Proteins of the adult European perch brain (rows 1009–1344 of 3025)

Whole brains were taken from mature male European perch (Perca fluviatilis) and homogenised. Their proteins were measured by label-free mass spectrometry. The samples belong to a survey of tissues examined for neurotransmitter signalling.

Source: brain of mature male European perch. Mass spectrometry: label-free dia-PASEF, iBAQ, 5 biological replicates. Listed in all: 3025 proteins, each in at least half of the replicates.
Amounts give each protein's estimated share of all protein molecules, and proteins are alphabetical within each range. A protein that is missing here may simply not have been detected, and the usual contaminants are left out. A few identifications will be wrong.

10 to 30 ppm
Gene or accession	Name
A0A484BZ31	ATP-sensitive inward rectifier potassium channel 8
A0A484C087	FIP-RBD domain-containing protein
A0A484C0B8	Uncharacterized protein
A0A484C0K5	Phosphodiesterase
A0A484C106	EF-hand domain-containing protein
A0A484C217	Ribonuclease P protein subunit p30
A0A484C2L4	PH domain-containing protein
A0A484C3B7	Lethal giant larvae homologue 2 domain-containing protein
A0A484C4B9	Oxysterol-binding protein
A0A484C599	C-type lectin domain family 4 member m
A0A484C5B2	ABC transporter domain-containing protein
A0A484C6P2	PH domain-containing protein
A0A484C6S2	Centrosomal protein of 131 kDa
A0A484C7Z4	Carboxylic ester hydrolase
A0A484C807	Serpin domain-containing protein
A0A484C827	UBZ1-type domain-containing protein
A0A484C8F0	Collagen alpha-1(XXV) chain
A0A484C9D9	MoaB/Mog domain-containing protein
A0A484C9K7	Uncharacterized protein
A0A484CAF5	RRM domain-containing protein
A0A484CAP8	Brain-enriched guanylate kinase-associated protein
A0A484CBC6	Protein arginine methyltransferase NDUFAF7
A0A484CBJ4	VWFA domain-containing protein
A0A484CDL2	Ras-GEF domain-containing protein
A0A484CEE6	SH3 domain-containing protein
A0A484CH00	GATOR complex protein NPRL3
A0A484CH63	Homeobox domain-containing protein
A0A484CHF9	Copper homeostasis protein cutC homolog
A0A484CHY3	Cyclin-dependent kinase 12
A0A484CJ01	Ig-like domain-containing protein
A0A484CK63	RING-type E3 ubiquitin transferase
A0A484CM73	RuvB-like helicase
A0A484CP80	BRCA1-A complex subunit RAP80
A0A484CPL7	Mitochondrial coenzyme A transporter SLC25A42
A0A484CPN8	C2 NT-type domain-containing protein
A0A484CQ24	Brevican
A0A484CQT0	IF rod domain-containing protein
A0A484CQW9	Vesicle-associated membrane protein-associated protein A
A0A484CR73	WD repeat-containing protein 37
A0A484CT16	Protein CMSS1
A0A484CT44	Ig-like domain-containing protein
A0A484CT77	Actin filament-associated protein 1-like 1
A0A484CUK6	Tr-type G domain-containing protein
A0A484CXG0	Gamma-aminobutyric acid receptor subunit beta-2
A0A484CXP5	SLAIN motif-containing protein-like
A0A484CZP0	Groucho/TLE N-terminal Q-rich domain-containing protein
A0A484CZV7	Epidermal growth factor receptor substrate 15
A0A484D197	G1/S-specific cyclin-D2
A0A484D2Z4	MPN domain-containing protein
A0A484D363	C2H2-type domain-containing protein
A0A484D3S9	FIP-RBD domain-containing protein
A0A484D660	Neugrin
A0A484D6G7	DH domain-containing protein
A0A484D6H5	Nudix hydrolase domain-containing protein
A0A484D885	Zyxin
A0A484D890	Coiled-coil domain-containing protein 105
A0A484D9F7	RING-type E3 ubiquitin transferase
A0A484DAL3	ETS domain-containing protein
A0A484DAZ0	Protein tweety homolog
A0A484DC33	Serine/arginine repetitive matrix protein C-terminal domain-containing protein
A0A484DDC3	Calcineurin B homologous protein 3
A0A484DEH0	Tubby C-terminal domain-containing protein
A0A484DER8	Apoptosis facilitator Bcl-2-like protein 14
A0A484DFF6	Ras-associating domain-containing protein
A0A484DFS6	RING-type domain-containing protein
A0A484DGJ0	RING-type domain-containing protein
A0A484DK01	Homeobox domain-containing protein
A0A484DKG6	Phosphatidic acid phosphatase type 2/haloperoxidase domain-containing protein
A0A484DLL4	PH domain-containing protein
A0A484DPC1	Uncharacterized protein
A0A484DQC9	Peroxisomal membrane protein PEX16
A0A6A5DM99	Alpha-crystallin A chain
A0A6A5DMQ6	Sodium channel protein
A0A6A5DN70	Ubiquitin-like protease family profile domain-containing protein
A0A6A5DNC8	Nucleoporin 58
A0A6A5DNI9	Zinc finger and BTB domain containing 47b
A0A6A5DQ42	Signal transducer and activator of transcription
A0A6A5DQM2	Complex I intermediate-associated protein 30, mitochondrial
A0A6A5DRE0	Cilia- and flagella-associated protein 36
A0A6A5DS16	Isoaspartyl peptidase/L-asparaginase
A0A6A5DSP6	Vertnin
A0A6A5DTV4	Ubiquinone biosynthesis protein COQ4 homolog, mitochondrial
A0A6A5DUG6	receptor protein-tyrosine kinase
A0A6A5DV33	C2H2-type domain-containing protein
A0A6A5DVQ9	Transferrin receptor protein 1
A0A6A5DW61	Adenylosuccinate synthetase
A0A6A5DWB3	LIM and SH3 domain protein 1
A0A6A5DWE2	EF-hand domain-containing protein
A0A6A5DX35	Cyclin-dependent kinase 5 activator
A0A6A5DX98	Leukotriene A(4) hydrolase
A0A6A5DYI0	Tyrosine-protein kinase
A0A6A5DYW4	T-complex protein 1 subunit eta
A0A6A5E0R5	Voltage-dependent calcium channel gamma-6 subunit
A0A6A5E220	EF-hand domain-containing protein
A0A6A5E2H1	Zinc finger CCCH domain-containing protein 14
A0A6A5E2N3	Cytochrome b5 heme-binding domain-containing protein
A0A6A5E3Q5	Uroporphyrinogen decarboxylase
A0A6A5E429	Carbonic anhydrase
A0A6A5E4G5	Fibrinogen C-terminal domain-containing protein
A0A6A5E4H5	Aldehyde dehydrogenase domain-containing protein
A0A6A5E4Q2	Kinesin-like protein
A0A6A5E4X0	Phospholipid/glycerol acyltransferase domain-containing protein
A0A6A5E5S5	DDB1- and CUL4-associated factor 10
A0A6A5E640	Neurotransmitter-gated ion-channel ligand-binding domain-containing protein
A0A6A5E6B6	Ribose-phosphate pyrophosphokinase 1
A0A6A5E6W5	Thymidylate kinase-like domain-containing protein
A0A6A5E6Y1	Uncharacterized protein
A0A6A5E795	Purine-rich element binding protein Aa
A0A6A5E995	Plasmalemma vesicle-associated protein
A0A6A5E9F9	LEM domain-containing protein
A0A6A5EA66	Rho GTPase-activating protein 24
A0A6A5EA75	Serine/threonine-protein phosphatase
A0A6A5EA78	Translin-associated protein X
A0A6A5EAC7	LRRC8 pannexin-like TM region domain-containing protein
A0A6A5EBI2	AAA+ ATPase domain-containing protein
A0A6A5ECD5	Caldesmon 1b
A0A6A5EDB0	Transcription factor AP-2 C-terminal domain-containing protein
A0A6A5EDU8	Ribonucleoside-diphosphate reductase subunit M2
A0A6A5EDV0	Ferrochelatase
A0A6A5EDW5	MAP7 domain-containing protein
A0A6A5EEC9	Homeobox domain-containing protein
A0A6A5EEL5	ZAD domain-containing protein
A0A6A5EF32	Prenylcysteine oxidase 1
A0A6A5EFK1	Matrin-type domain-containing protein
A0A6A5EFV6	WW domain-containing protein
A0A6A5EGG8	Thioredoxin domain-containing protein
A0A6A5EGH6	EF-hand domain-containing protein
A0A6A5EGV4	Large ribosomal subunit protein uL15m
A0A6A5EGY8	Solute carrier family 45 member 4
A0A6A5EHD1	Tubulin alpha chain
A0A6A5EHP9	Small ribosomal subunit protein uS5m
A0A6A5EHY4	GYF domain-containing protein
A0A6A5EHZ6	NUDE domain-containing protein
A0A6A5EJD0	Fibroblast growth factor
A0A6A5EJM0	Aconitate hydratase, mitochondrial
A0A6A5EKK3	SOCS box domain-containing protein
A0A6A5EL76	G-protein coupled receptors family 1 profile domain-containing protein
A0A6A5EL78	MRH domain-containing protein
A0A6A5ELD2	Akirin-2
A0A6A5EMH1	Translocon-associated protein subunit delta
A0A6A5EMU7	glutathione transferase
A0A6A5EMV2	One cut domain family member
A0A6A5EMW4	Coiled-coil domain-containing protein 106
A0A6A5EP93	Uncharacterized protein
A0A6A5EPP4	Pterin-4-alpha-carbinolamine dehydratase
A0A6A5EPQ2	Transcriptional adapter 3
A0A6A5EQ04	Major intrinsically disordered Notch2-binding receptor 1-like C-terminal domain-containing protein
A0A6A5EQG4	Arf-GAP with coiled-coil, ANK repeat and PH domain-containing protein
A0A6A5EQM0	Tubulin monoglycylase TTLL3-like
A0A6A5EQM4	PX domain-containing protein
A0A6A5ERE8	Cilia- and flagella-associated protein 20
A0A6A5ES11	PPM-type phosphatase domain-containing protein
A0A6A5ES46	C2 domain-containing protein
A0A6A5ESP5	T-box domain-containing protein
A0A6A5EST3	E3 ubiquitin-protein ligase CHIP
A0A6A5ET12	Methyltransferase-like protein 17, mitochondrial
A0A6A5EUA0	DAGKc domain-containing protein
A0A6A5EUV5	Glycylpeptide N-tetradecanoyltransferase
A0A6A5EUZ3	Tantalus-like domain-containing protein
A0A6A5EV42	adenylate cyclase
A0A6A5EVA0	IF rod domain-containing protein
A0A6A5EVQ0	Heat shock 70 kDa protein 4
A0A6A5EW58	Ion transport domain-containing protein
A0A6A5EXD5	RING-type E3 ubiquitin transferase
A0A6A5EXF5	Cyclin N-terminal domain-containing protein
A0A6A5EXP8	Adenylosuccinate lyase
A0A6A5EYY3	Small monomeric GTPase
A0A6A5F142	Ig-like domain-containing protein
A0A6A5F1D0	Protein argonaute-4
A0A6A5F3G0	DUF2428 domain-containing protein
A0A6A5F3H6	IPT/TIG domain-containing protein
A0A6A5F3I5	Protein kinase domain-containing protein
A0A6A5F4C9	C2H2-type domain-containing protein
A0A6A5F508	Nucleoporin NSP1-like C-terminal domain-containing protein
A0A6A5F594	RING-type E3 ubiquitin transferase
A0A6A5F5D0	SOWAHA-C winged helix-turn-helix domain-containing protein
A0A6A5F5N6	NADH dehydrogenase [ubiquinone] 1 alpha subcomplex subunit 13
A0A6A5F5P8	Transcription termination factor 2
A0A6A5F5V6	Testis-expressed protein 49
A0A6A5F6A1	Beta-crystallin B3
A0A6A5F6A5	Cilia- and flagella-associated protein 161
A0A6A5F700	DH domain-containing protein
A0A6A5F7E5	GTP-binding nuclear protein Ran
A0A6A5F7V1	Spindle and kinetochore-associated protein 1
A0A6A5F8P8	Large ribosomal subunit protein uL29m
A0A6A5F8S8	HMG box-containing protein 1
A0A6A5F8Y3	Angiopoietin-related protein 4
A0A6A5F9H2	Rad21/Rec8-like protein N-terminal domain-containing protein
A0A6A5F9P1	Uncharacterized protein
A0A6A5F9R0	Aurora kinase
A0A6A5FAA9	Protein-glutamine gamma-glutamyltransferase 2
A0A6A5FAT4	Stathmin-4
A0A6A5FAY6	Solute carrier family 23 member 2
A0A6A5FBR0	Transmembrane and coiled-coil domain family 3
A0A6A5FC37	Dynamin-type G domain-containing protein
A0A6A5FDE4	Proteasome inhibitor PI31 subunit
A0A6A5FDW0	Potassium channel voltage dependent KCNQ C-terminal domain-containing protein
A0A6A5FE47	IF rod domain-containing protein
A0A6A5FEJ3	Serpin H1
A0A6A5FFH0	U5 small nuclear ribonucleoprotein 200 kDa helicase
A0A6A5FFY3	C2H2-type domain-containing protein
A0A6A5FG38	Arpin
A0A6A5FH14	BRI3-binding protein
A0A6A5FH44	C2H2-type domain-containing protein
A0A6A5FHI9	RRM domain-containing protein
A0A6A5FHM0	Cilia- and flagella-associated protein 157
A0A6A5FIP1	6-phosphofructo-2-kinase domain-containing protein
A0A6A5FJT9	BCAS3 microtubule associated cell migration factor
A0A6A5FK95	U1-type domain-containing protein
A0A6A5FKJ4	FERM domain-containing protein
A0A6A5FKL0	Kinesin-like protein
A0A6A5FKS1	FAM65 N-terminal domain-containing protein
A0A6A5FLL3	Ion transport domain-containing protein
A0A6A5FLQ6	Integrator complex subunit 11
A0A6A5FM01	N-acyl-aliphatic-L-amino acid amidohydrolase
A0A6A5FME1	U3 small nucleolar RNA-associated protein 6 homolog
A0A6A5FMI6	AAA+ ATPase domain-containing protein
A0A6A5FNY6	AAA+ ATPase domain-containing protein
A0A6A5FP00	Neuronal tyrosine-phosphorylated phosphoinositide-3-kinase adapter N-terminal domain-containing protein
A0A6A5FR47	Polypeptide N-acetylgalactosaminyltransferase
A0A6A5FRW2	Annexin
A0A6A5FSM6	D-dopachrome decarboxylase
C3UZW1	Fructose-bisphosphate aldolase
EPR50_G00002880	SAM domain-containing protein
EPR50_G00005120	non-specific protein-tyrosine kinase
EPR50_G00008730	Circadian associated repressor of transcription
EPR50_G00010470	N-acetyltransferase domain-containing protein
EPR50_G00016170	PH domain-containing protein
EPR50_G00029420	GHMP kinase N-terminal domain-containing protein
EPR50_G00045710	Amyloid beta precursor protein binding family A member 1
EPR50_G00045740	AT-rich interactive domain-containing protein 3
EPR50_G00047780	Beta-crystallin B2
EPR50_G00057020	CXXC-type domain-containing protein
EPR50_G00057410	snRNA-activating protein complex subunit 4
EPR50_G00059570	Cathepsin S
EPR50_G00062250	DH domain-containing protein
EPR50_G00068360	Microtubule actin crosslinking factor 1
EPR50_G00090110	Uncharacterized protein
EPR50_G00091860	Cadherin domain-containing protein
EPR50_G00092970	DAGKc domain-containing protein
EPR50_G00095100	Helically-extended SH3 domain-containing protein
EPR50_G00114270	Coiled-coil domain-containing protein 80
EPR50_G00115000	Rho-GAP domain-containing protein
EPR50_G00124730	Sodium/potassium-transporting ATPase subunit beta
EPR50_G00131500	Biliverdin reductase A
EPR50_G00142910	Coiled-coil domain-containing protein 90B, mitochondrial
EPR50_G00148070	Cytosolic non-specific dipeptidase
EPR50_G00154050	RNA helicase
EPR50_G00155090	Fibronectin type-III domain-containing protein
EPR50_G00162960	PB1 domain-containing protein
EPR50_G00164670	IF rod domain-containing protein
EPR50_G00164730	IF rod domain-containing protein
EPR50_G00167100	Ig-like domain-containing protein
EPR50_G00172540	poly(ADP-ribose) glycohydrolase
EPR50_G00178130	Growth/differentiation factor 10
EPR50_G00190260	DUF4685 domain-containing protein
EPR50_G00191950	Ig-like domain-containing protein
EPR50_G00193110	Cytochrome b5 domain-containing protein 1
EPR50_G00195320	RING-type domain-containing protein
EPR50_G00199460	Metallo-beta-lactamase domain-containing protein 1
EPR50_G00203440	Rho-GAP domain-containing protein
EPR50_G00210130	PDZ domain-containing protein
EPR50_G00222500	Rho GTPase-activating protein 29
EPR50_G00224760	Uncharacterized protein
EPR50_G00227620	Ion transport domain-containing protein
EPR50_G00236580	Hemopexin
EPR50_G00239420	Diacylglycerol kinase
EPR50_G00244350	Uncharacterized protein
EPR50_G00244450	Uncharacterized protein
EPR50_G00244570	Reverse transcriptase zinc-binding domain-containing protein
EPR50_G00244850	Cyclin-dependent kinase 20
PFLUV_G00001260	Dynein regulatory complex subunit 4
PFLUV_G00002450	Calpain-3
PFLUV_G00006040	NTR domain-containing protein
PFLUV_G00007610	Phosphoinositide 3-kinase regulatory subunit 6
PFLUV_G00007650	t-SNARE coiled-coil homology domain-containing protein
PFLUV_G00017200	Sushi domain-containing protein
PFLUV_G00021950	Elastin
PFLUV_G00022540	hypoxia-inducible factor-proline dioxygenase
PFLUV_G00024380	RNA 2-O ribose methyltransferase substrate binding domain-containing protein
PFLUV_G00031550	Kinesin-like protein
PFLUV_G00049050	Coiled-coil domain-containing protein 71
PFLUV_G00049460	DNA replication licensing factor MCM2
PFLUV_G00050200	G-protein coupled receptors family 1 profile domain-containing protein
PFLUV_G00052310	Retrotransposon gag domain-containing protein
PFLUV_G00058740	DH domain-containing protein
PFLUV_G00064780	PDZ domain-containing protein
PFLUV_G00070990	UBA domain-containing protein
PFLUV_G00072330	Hydroxysteroid (17-beta) dehydrogenase 4
PFLUV_G00077650	Endosome-associated-trafficking regulator 1
PFLUV_G00090850	C-type lectin domain-containing protein
PFLUV_G00091090	non-specific serine/threonine protein kinase
PFLUV_G00091980	Rho guanine nucleotide exchange factor 2
PFLUV_G00092390	Anaphylatoxin-like domain-containing protein
PFLUV_G00092680	IRS-type PTB domain-containing protein
PFLUV_G00092830	DFDF domain-containing protein
PFLUV_G00092930	RING-type domain-containing protein
PFLUV_G00094230	protein-tyrosine-phosphatase
PFLUV_G00094320	WH2 domain-containing protein
PFLUV_G00110790	Spermatogenesis-associated protein 6 N-terminal domain-containing protein
PFLUV_G00121770	Uncharacterized protein
PFLUV_G00124240	Macro domain-containing protein
PFLUV_G00129790	Biliverdin reductase A
PFLUV_G00136310	Uncharacterized protein
PFLUV_G00154810	C2H2-type domain-containing protein
PFLUV_G00157170	EF-hand domain-containing protein
PFLUV_G00158510	Apolipoprotein Ea
PFLUV_G00158980	Tektin
PFLUV_G00160700	ATPase AAA-type core domain-containing protein
PFLUV_G00160730	Bromo domain-containing protein
PFLUV_G00162430	AF-9 ANC1 homology domain-containing protein
PFLUV_G00164690	Glycosyl hydrolase family 13 catalytic domain-containing protein
PFLUV_G00166520	SAP domain-containing protein
PFLUV_G00167180	protein kinase C
PFLUV_G00174440	Suppressor of cytokine signaling 1a
PFLUV_G00181060	Myosin tail domain-containing protein
PFLUV_G00184390	IF rod domain-containing protein
PFLUV_G00184480	B30.2/SPRY domain-containing protein
PFLUV_G00184770	CXXC-type domain-containing protein
PFLUV_G00193950	PH domain-containing protein
PFLUV_G00195280	PDZ domain-containing protein
PFLUV_G00195720	interstitial collagenase
PFLUV_G00197310	IF rod domain-containing protein
PFLUV_G00197320	Uncharacterized protein
PFLUV_G00204270	Fructose-1,6-bisphosphatase 1
PFLUV_G00206790	Deoxyribonuclease-2-alpha
PFLUV_G00216930	Cytochrome P450 2K1-like
PFLUV_G00216970	Ig-like domain-containing protein
PFLUV_G00218670	C2H2-type domain-containing protein
PFLUV_G00230570	A kinase-anchoring proteins AKAP-5 and AKAP-12 calmodulin (CaM)-binding domain-containing protein
PFLUV_G00240340	Oxysterol-binding protein
PFLUV_G00240950	Collagen, type I, alpha 1b
PFLUV_G00260600	Uncharacterized protein
PFLUV_G00262990	Protein phosphatase 1 regulatory subunit
PFLUV_G00264930	WH2 domain-containing protein
PFLUV_G00276900	CD99 molecule